# TG 16:1_16:1_20:4

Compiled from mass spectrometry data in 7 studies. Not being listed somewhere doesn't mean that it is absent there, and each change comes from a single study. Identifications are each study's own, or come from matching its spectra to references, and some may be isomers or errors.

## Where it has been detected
- Angus cells (Canis lupus familiaris) | 1 study
- C2 cells (Canis lupus familiaris) | 1 study
- CML6M cells (Canis lupus familiaris) | 1 study
- CMT12 cells (Canis lupus familiaris) | 1 study
- CMT27 cells (Canis lupus familiaris) | 1 study
- Moresco cells (Canis lupus familiaris) | 1 study
- Nike cells (Canis lupus familiaris) | 1 study
- OSA8 cells (Canis lupus familiaris) | 1 study
- HCT116 spheroids (Homo sapiens) | 1 study
- HT-29 spheroids (Homo sapiens) | 1 study
- MIA PaCa-2 cells (Homo sapiens) | 1 study
- blood plasma (Homo sapiens) | 1 study
- adipocyte spheroids (Homo sapiens) | 1 study

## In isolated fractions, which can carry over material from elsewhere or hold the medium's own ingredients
- skeletal muscle, mitochondria (Mus musculus) | 1 study

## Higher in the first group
- 3 days after induction of differentiation vs preadipocytes, in primary human subcutaneous white preadipocytes expanded in culture and differentiated into adipocytes: 6x (n=3)